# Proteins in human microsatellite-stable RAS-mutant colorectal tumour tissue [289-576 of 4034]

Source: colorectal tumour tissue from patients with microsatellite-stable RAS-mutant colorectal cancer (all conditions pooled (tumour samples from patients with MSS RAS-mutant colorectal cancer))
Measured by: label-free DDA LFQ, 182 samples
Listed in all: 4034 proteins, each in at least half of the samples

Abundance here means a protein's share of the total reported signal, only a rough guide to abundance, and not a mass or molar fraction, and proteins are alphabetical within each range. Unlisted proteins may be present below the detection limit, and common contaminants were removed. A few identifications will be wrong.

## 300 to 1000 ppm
AARS1 Alanine--tRNA ligase, cytoplasmic
ACADVL Very long-chain specific acyl-CoA dehydrogenase, mitochondrial
ACLY ATP-citrate synthase
ACO1 Cytoplasmic aconitate hydratase
ACSL5 Long-chain-fatty-acid--CoA ligase 5
ACTB Actin, cytoplasmic 1
ADH5 Alcohol dehydrogenase class-3
AHCYL2 Adenosylhomocysteinase 3
AIFM1 Apoptosis-inducing factor 1, mitochondrial
AK2 Adenylate kinase 2, mitochondrial
ALDH18A1 Delta-1-pyrroline-5-carboxylate synthase
ANP32A Acidic leucine-rich nuclear phosphoprotein 32 family member A
ANXA11 Annexin A11
AP2B1 AP-2 complex subunit beta
APEX1 DNA repair nuclease/redox regulator APEX1
APOB Apolipoprotein B-100
APRT Adenine phosphoribosyltransferase
ARCN1 Coatomer subunit delta
ARHGAP1 Rho GTPase-activating protein 1
ARHGDIA Rho GDP-dissociation inhibitor 1
ARHGDIB Rho GDP-dissociation inhibitor 2
ARPC2 Actin-related protein 2/3 complex subunit 2
ARPC4 Actin-related protein 2/3 complex subunit 4
ASS1 Argininosuccinate synthase
ATP1B1 Sodium/potassium-transporting ATPase subunit beta-1
ATP2A2 Sarcoplasmic/endoplasmic reticulum calcium ATPase 2
ATP5F1C ATP synthase F(1) complex subunit gamma, mitochondrial
ATP5PB ATP synthase peripheral stalk subunit b, mitochondrial
ATP5PD ATP synthase peripheral stalk subunit d, mitochondrial
ATP5PO ATP synthase peripheral stalk subunit OSCP, mitochondrial
B2M Beta-2-microglobulin
BCAP31 B-cell receptor-associated protein 31
BCLAF1 Bcl-2-associated transcription factor 1
BLVRB Flavin reductase (NADPH)
CA2 Carbonic anhydrase 2
CALU Calumenin
CAND1 Cullin-associated NEDD8-dissociated protein 1
CAPG Macrophage-capping protein
CAPN2 Calpain-2 catalytic subunit
CAPZA1 F-actin-capping protein subunit alpha-1
CAPZA2 F-actin-capping protein subunit alpha-2
CAPZB F-actin-capping protein subunit beta
CBR1 Carbonyl reductase [NADPH] 1
CFB Complement factor B
CFH Complement factor H
CMPK1 UMP-CMP kinase
CNN2 Calponin-2
COL14A1 Collagen alpha-1(XIV) chain
COPB1 Coatomer subunit beta
COPB2 Coatomer subunit beta'
COPG1 Coatomer subunit gamma-1
CORO1A Coronin-1A
CORO1C Coronin-1C
COX5A Cytochrome c oxidase subunit 5A, mitochondrial
CP Ceruloplasmin
CS Citrate synthase, mitochondrial
CSE1L Exportin-2
CSRP1 Cysteine and glycine-rich protein 1
CTNNB1 Catenin beta-1
CTNND1 Catenin delta-1
CTSB Cathepsin B
CYB5R3 NADH-cytochrome b5 reductase 3
DARS1 Aspartate--tRNA ligase, cytoplasmic
DDAH1 N(G),N(G)-dimethylarginine dimethylaminohydrolase 1
DDOST Dolichyl-diphosphooligosaccharide--protein glycosyltransferase 48 kDa subunit
DDX1 ATP-dependent RNA helicase DDX1
DDX17 Probable ATP-dependent RNA helicase DDX17
DDX3X ATP-dependent RNA helicase DDX3X
DECR1 2,4-dienoyl-CoA reductase [(3E)-enoyl-CoA-producing], mitochondrial
DLD Dihydrolipoyl dehydrogenase, mitochondrial
DSTN Destrin
ECH1 Delta(3,5)-Delta(2,4)-dienoyl-CoA isomerase, mitochondrial
ECHS1 Enoyl-CoA hydratase, mitochondrial
EIF2S3/EIF2S3B Eukaryotic translation initiation factor 2 subunit 3
EIF3A Eukaryotic translation initiation factor 3 subunit A
EIF3B Eukaryotic translation initiation factor 3 subunit B
EPB41L2 Band 4.1-like protein 2
EPCAM Epithelial cell adhesion molecule
EPPK1 Epiplakin
ERAP1 Endoplasmic reticulum aminopeptidase 1
ERO1A ERO1-like protein alpha
ERP44 Endoplasmic reticulum resident protein 44
ESD S-formylglutathione hydrolase
ETFB Electron transfer flavoprotein subunit beta
ETHE1 Persulfide dioxygenase ETHE1, mitochondrial
FABP5 Fatty acid-binding protein 5
FARSB Phenylalanine--tRNA ligase beta subunit
FBLN1 Fibulin-1
FBN1 Fibrillin-1
FH Fumarate hydratase, mitochondrial
FKBP4 Peptidyl-prolyl cis-trans isomerase FKBP4
FUBP1 Far upstream element-binding protein 1
G6PD Glucose-6-phosphate 1-dehydrogenase
GARS1 Glycine--tRNA ligase
GC Vitamin D-binding protein
GCN1 Stalled ribosome sensor GCN1
GGH Gamma-glutamyl hydrolase
GLO1 Lactoylglutathione lyase
GMDS GDP-mannose 4,6 dehydratase
GNAI2 Guanine nucleotide-binding protein G(i) subunit alpha-2
GNB1 Guanine nucleotide-binding protein G(I)/G(S)/G(T) subunit beta-1
GPX2 Glutathione peroxidase 2
GSTO1 Glutathione S-transferase omega-1
H1-5 Histone H1.5
H3C1/H3-4/H3-5 Histone H3.1
HDGF Hepatoma-derived growth factor
HDLBP Vigilin
HINT1 Adenosine 5'-monophosphoramidase HINT1
HK1 Hexokinase-1
HLA-A HLA class I histocompatibility antigen, A alpha chain
HMGB2 High mobility group protein B2
HMGCS2 Hydroxymethylglutaryl-CoA synthase, mitochondrial
HNRNPF Heterogeneous nuclear ribonucleoprotein F
HNRNPH1 Heterogeneous nuclear ribonucleoprotein H
HNRNPR Heterogeneous nuclear ribonucleoprotein R
HNRNPUL2 Heterogeneous nuclear ribonucleoprotein U-like protein 2
HSD17B10 3-hydroxyacyl-CoA dehydrogenase type-2
HSD17B4 Peroxisomal multifunctional enzyme type 2
HSPH1 Heat shock protein 105 kDa
IGHM Immunoglobulin heavy constant mu
ILF2 Interleukin enhancer-binding factor 2
IMMT MICOS complex subunit MIC60
IPO5 Importin-5
ITGB1 Integrin beta-1
KARS1 Lysine--tRNA ligase
KHSRP Far upstream element-binding protein 2
KIF5B Kinesin-1 heavy chain
KPNB1 Importin subunit beta-1
LASP1 LIM and SH3 domain protein 1
LGALS3BP Galectin-3-binding protein
LMAN2 Vesicular integral-membrane protein VIP36
LMNB2 Lamin-B2
LPP Lipoma-preferred partner
LUM Lumican
LYZ Lysozyme C
MAP4 Microtubule-associated protein 4
MATR3 Matrin-3
MPST 3-mercaptopyruvate sulfurtransferase
MT-CO2 Cytochrome c oxidase subunit 2
MTHFD1 C-1-tetrahydrofolate synthase, cytoplasmic
MYH14 Myosin-14
MYL12A/MYL12B Myosin regulatory light chain 12A
MYOF Myoferlin
MZB1 Marginal zone B- and B1-cell-specific protein
NANS N-acetylneuraminate-9-phosphate synthase
NARS1 Asparagine--tRNA ligase, cytoplasmic
NDUFS1 NADH-ubiquinone oxidoreductase 75 kDa subunit, mitochondrial
NIBAN2 Protein Niban 2
NME1 Nucleoside diphosphate kinase A
NNT NAD(P) transhydrogenase, mitochondrial
NONO Non-POU domain-containing octamer-binding protein
NPEPPS Puromycin-sensitive aminopeptidase
NSF Vesicle-fusing ATPase
NUDT21 Cleavage and polyadenylation specificity factor subunit 5
OGDH 2-oxoglutarate dehydrogenase complex component E1
OLFM4 Olfactomedin-4
PAICS Bifunctional phosphoribosylaminoimidazole carboxylase/phosphoribosylaminoimidazole succinocarboxamide synthetase
PCBP2 Poly(rC)-binding protein 2
PCK2 Phosphoenolpyruvate carboxykinase [GTP], mitochondrial
PDHB Pyruvate dehydrogenase E1 component subunit beta, mitochondrial
PDLIM1 PDZ and LIM domain protein 1
PFKL ATP-dependent 6-phosphofructokinase, liver type
PFKP ATP-dependent 6-phosphofructokinase, platelet type
PGM1 Phosphoglucomutase-1
PLS1 Plastin-1
PLS3 Plastin-3
POSTN Periostin
PPA2 Inorganic pyrophosphatase 2, mitochondrial
PPP1CA Serine/threonine-protein phosphatase PP1-alpha catalytic subunit
PRDX4 Peroxiredoxin-4
PREP Prolyl endopeptidase
PSMA1 Proteasome subunit alpha type-1
PSMA4 Proteasome subunit alpha type-4
PSMA5 Proteasome subunit alpha type-5
PSMA6 Proteasome subunit alpha type-6
PSMA7 Proteasome subunit alpha type-7
PSMB1 Proteasome subunit beta type-1
PSMD11 26S proteasome non-ATPase regulatory subunit 11
PSMD2 26S proteasome non-ATPase regulatory subunit 2
PSME2 Proteasome activator complex subunit 2
PTGES3 Prostaglandin E synthase 3
PTMA Prothymosin alpha
QARS1 Glutamine--tRNA ligase
RAB11B/RAB11A Ras-related protein Rab-11B
RAB14 Ras-related protein Rab-14
RAB1A Ras-related protein Rab-1A
RAB2A Ras-related protein Rab-2A
RAB6A Ras-related protein Rab-6A
RAB7A Ras-related protein Rab-7a
RAC1/RAC3 Ras-related C3 botulinum toxin substrate 1
RAP1B/RAP1BL Ras-related protein Rap-1b
RARS1 Arginine--tRNA ligase, cytoplasmic
RBMX RNA-binding motif protein, X chromosome
RCN1 Reticulocalbin-1
RHOA Transforming protein RhoA
RNASE3 Eosinophil cationic protein
RNH1 Ribonuclease inhibitor
RNPEP Aminopeptidase B
RPL10A Large ribosomal subunit protein uL1
RPL11 Large ribosomal subunit protein uL5
RPL12 Large ribosomal subunit protein uL11
RPL13 Large ribosomal subunit protein eL13
RPL15 Large ribosomal subunit protein eL15
RPL17 Large ribosomal subunit protein uL22
RPL18 Large ribosomal subunit protein eL18
RPL22 Large ribosomal subunit protein eL22
RPL23A Large ribosomal subunit protein uL23
RPL27 Large ribosomal subunit protein eL27
RPL27A Large ribosomal subunit protein uL15
RPL3 Large ribosomal subunit protein uL3
RPL30 Large ribosomal subunit protein eL30
RPL9 Large ribosomal subunit protein uL6
RPN2 Dolichyl-diphosphooligosaccharide--protein glycosyltransferase subunit 2
RPS10/RPS10P5 Small ribosomal subunit protein eS10
RPS13 Small ribosomal subunit protein uS15
RPS14 Small ribosomal subunit protein uS11
RPS16 Small ribosomal subunit protein uS9
RPS18 Small ribosomal subunit protein uS13
RPS2 Small ribosomal subunit protein uS5
RPS25 Small ribosomal subunit protein eS25
RPS4X Small ribosomal subunit protein eS4, X isoform
RPS5 Small ribosomal subunit protein uS7
RPS6 Small ribosomal subunit protein eS6
RPS7 Small ribosomal subunit protein eS7
RPS9 Small ribosomal subunit protein uS4
RTCB RNA-splicing ligase RtcB homolog
S100P Protein S100-P
SAMHD1 Deoxynucleoside triphosphate triphosphohydrolase SAMHD1
SCAMP1 Secretory carrier-associated membrane protein 1
SDHA Succinate dehydrogenase [ubiquinone] flavoprotein subunit, mitochondrial
SEPTIN2 Septin-2
SEPTIN7 Septin-7
SERBP1 SERPINE1 mRNA-binding protein 1
SERPINB1 Leukocyte elastase inhibitor
SERPINB6 Serpin B6
SFN 14-3-3 protein sigma
SHMT2 Serine hydroxymethyltransferase, mitochondrial
SLC12A2 Solute carrier family 12 member 2
SLC25A24 Mitochondrial adenyl nucleotide antiporter SLC25A24
SLC25A3 Solute carrier family 25 member 3
SLC25A5 ADP/ATP translocase 2
SNRNP200 U5 small nuclear ribonucleoprotein 200 kDa helicase
SRI Sorcin
SRSF1 Serine/arginine-rich splicing factor 1
SRSF3 Serine/arginine-rich splicing factor 3
SSB Lupus La protein
ST13/ST13P5 Hsc70-interacting protein
STAT1 Signal transducer and activator of transcription 1-alpha/beta
SUB1 Activated RNA polymerase II transcriptional coactivator p15
TARS1 Threonine--tRNA ligase 1, cytoplasmic
TFRC Transferrin receptor protein 1
TMED10 Transmembrane emp24 domain-containing protein 10
TMSB10 Thymosin beta-10
TPM1 Tropomyosin alpha-1 chain
TPM3 Tropomyosin alpha-3 chain
TPP1 Tripeptidyl-peptidase 1
TPT1 Translationally-controlled tumor protein
TRAP1 Heat shock protein 75 kDa, mitochondrial
TRIM28 Transcription intermediary factor 1-beta
TST Thiosulfate sulfurtransferase
TYMP Thymidine phosphorylase
UBE2N/UBE2NL Ubiquitin-conjugating enzyme E2 N
UGDH UDP-glucose 6-dehydrogenase
UGGT1 UDP-glucose:glycoprotein glucosyltransferase 1
UGP2 UTP--glucose-1-phosphate uridylyltransferase
VARS1 Valine--tRNA ligase
VDAC3 Non-selective voltage-gated ion channel VDAC3
YWHAG 14-3-3 protein gamma
YWHAH 14-3-3 protein eta
YWHAQ 14-3-3 protein theta

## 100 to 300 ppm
ACAT1 Acetyl-CoA acetyltransferase, mitochondrial
AKR1C3 Aldo-keto reductase family 1 member C3
ANP32B Acidic leucine-rich nuclear phosphoprotein 32 family member B
ARPC3 Actin-related protein 2/3 complex subunit 3
COL6A1 Collagen alpha-1(VI) chain
CTSG Cathepsin G
EIF4G1 Eukaryotic translation initiation factor 4 gamma 1
GOT1 Aspartate aminotransferase, cytoplasmic
GSS Glutathione synthetase
HEXB Beta-hexosaminidase subunit beta
IMPDH2 Inosine-5'-monophosphate dehydrogenase 2
LARS1 Leucine--tRNA ligase, cytoplasmic
LCN2 Neutrophil gelatinase-associated lipocalin
NACA Nascent polypeptide-associated complex subunit alpha, muscle-specific form
RANBP1 Ran-specific GTPase-activating protein
SUCLG1 Succinate--CoA ligase [ADP/GDP-forming] subunit alpha, mitochondrial
TMPO Lamina-associated polypeptide 2, isoform alpha
VPS35 Vacuolar protein sorting-associated protein 35